== MRPS7 (Small ribosomal subunit protein uS7m) in Sus scrofa ==

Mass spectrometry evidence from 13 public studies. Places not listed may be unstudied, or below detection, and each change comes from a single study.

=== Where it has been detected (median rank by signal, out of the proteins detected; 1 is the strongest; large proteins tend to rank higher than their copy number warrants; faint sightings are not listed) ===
  anterior pituitary cells [#1000 of 6400 (1 study)]
  heart left ventricle [#900 of 3500 (1 study)]
  heart [#1200 of 2400 (1 study)]
  heart [#880 of 1400 (1 study)]
  pancreatic ductal organoids [#2500 of 8300 (1 study)]
  pituitary gland [#2700 of 6400 (1 study)]
  distal colon [#1900 of 3200 (1 study)]
  granulosa cells [#2100 of 3700 (2 studies, 1400 to 2800)]
  liver [#2600 of 5600 (1 study)]
  cecum [#2300 of 3500 (1 study)]
  jejunum [#2400 of 3500 (1 study)]
  pancreas [#3500 of 6500 (2 studies, 3400 to 3600)]
  longissimus dorsi muscle [#3500 of 5100 (1 study)]

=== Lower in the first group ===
  longissimus dorsi muscle of small-body Lijiang pigs | 6 months vs 0 months old, small-body Lijiang pigs | 1.8-fold (n=3)